# Arabidopsis thaliana Probable xyloglucan endotransglucosylase/hydrolase protein 32 (XTH32)

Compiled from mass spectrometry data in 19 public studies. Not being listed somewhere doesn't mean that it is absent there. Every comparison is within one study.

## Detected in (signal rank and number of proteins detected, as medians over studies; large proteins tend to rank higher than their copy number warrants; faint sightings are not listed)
shoot; no. 2100 of 6000 (3 studies, 1600 to 2500)
leaf; no. 1700 of 3200 (3 studies, 750 to 2200)
seedling; no. 2900 of 4600 (6 studies, 2000 to 4600)
whole plant; no. 4300 of 7600 (2 studies, 3300 to 5300)
root; no. 4700 of 7100 (2 studies, 4500 to 4800)

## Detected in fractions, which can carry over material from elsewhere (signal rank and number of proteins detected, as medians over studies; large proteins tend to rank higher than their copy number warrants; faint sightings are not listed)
leaf, cell wall; no. 380 of 2300 (1 study)

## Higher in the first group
3-day-old Arabidopsis thaliana seedlings | bpg2 mutant with heterozygous uS10c deletion vs wild type | 1.8x (n=3)

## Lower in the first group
leaves of mature rosette of Arabidopsis thaliana | ciaf1-1 mutant vs wild type Col-0 | 1.4x (n=2)
leaves of 28-day-old Arabidopsis thaliana plants | pNHP1 line vs wild type | 5.8x (n=3)
leaves of 28-day-old Arabidopsis thaliana plants | pNHP2 line vs wild type | 2.9x (n=3)
roots of 11-day-old Arabidopsis thaliana seedlings | 10 mM KNO3 vs 1 mM KNO3, in Col-0 wild type | 2.9x (n=4)
roots of 11-day-old Arabidopsis thaliana seedlings | 10 mM KNO3 vs 1 mM KNO3, in anac mutant | 2.7x (n=3)
Arabidopsis thaliana plants | nitrogen starvation vs control with nitrogen, in atg5 knockout | 2.3x (n=4)
Arabidopsis thaliana plants | nitrogen starvation vs control with nitrogen, in atg8 nine-gene mutant | 1.9x (n=4)

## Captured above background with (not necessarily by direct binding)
m7GTP cap pull-downs from whole eif4e1 knockout Arabidopsis thaliana plants vs blank agarose bead pull-downs from whole eif4e1 knockout Arabidopsis thaliana plants | m7GTP cap pull-down vs blank agarose bead control, mock-inoculated | quantified only in KO mock cap (n=2)